## Saliva proteome of male Pou2f3-knockout versus wild-type C57BL/6J mice

Pou2f3 is a transcription factor required for the development of tuft cells, the rare chemosensory cells found in salivary ducts and other epithelia. Pilocarpine-stimulated saliva was collected from 8-week-old male Pou2f3-knockout and wild-type C57BL/6J mice. The knockout is global, so tuft cells are missing throughout the body.

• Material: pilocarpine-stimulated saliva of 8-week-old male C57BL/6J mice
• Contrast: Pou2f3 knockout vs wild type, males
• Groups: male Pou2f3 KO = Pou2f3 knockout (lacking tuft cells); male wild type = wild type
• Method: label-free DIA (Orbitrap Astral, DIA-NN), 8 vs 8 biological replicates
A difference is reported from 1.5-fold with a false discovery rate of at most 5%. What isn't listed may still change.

Of 2415 proteins compared, none was higher and 1 lower in “male Pou2f3 KO” than in “male wild type”.

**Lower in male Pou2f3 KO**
Bpifb2 (BPI fold-containing family B member 2): 8.7-fold, q=0.009.

BPI fold-containing protein B2 stands out, lower in knockout saliva. It is also lower in female knockout saliva, which points to an effect of genotype shared by both sexes.